== fucI L-fucose isomerase, Akkermansia muciniphila [B2UN39] ==

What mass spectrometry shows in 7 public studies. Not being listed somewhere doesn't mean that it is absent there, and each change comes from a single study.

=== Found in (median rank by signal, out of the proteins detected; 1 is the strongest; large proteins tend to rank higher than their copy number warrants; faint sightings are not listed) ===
- cultured cells — no. 57 of 1300 (5 studies, 31 to 160)
- feces (Mus musculus with Bacteroides caecimuris with Akkermansia muciniphila) — no. 720 of 3900 (1 study)

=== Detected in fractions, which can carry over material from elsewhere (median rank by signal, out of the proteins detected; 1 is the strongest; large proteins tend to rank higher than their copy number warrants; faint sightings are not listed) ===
- cultured cells, EV-free supernatant — no. 160 of 1000 (1 study)

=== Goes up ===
- feces of gnotobiotic mice colonized with Bacteroides caecimuris | added Akkermansia muciniphila vs Bacteroides caecimuris alone, in control mice | quantified only in wild type, +Akkermansia (n=6)
- feces of gnotobiotic mice colonized with Bacteroides caecimuris | added Akkermansia muciniphila vs Bacteroides caecimuris alone, in Hsp60-deleted mice | quantified only in Hsp60 deletion, +Akkermansia (n=6)

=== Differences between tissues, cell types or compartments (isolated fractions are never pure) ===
- secreted fractions of Akkermansia muciniphila culture medium | extracellular vesicles vs EV-free supernatant | 220x lower (n=3)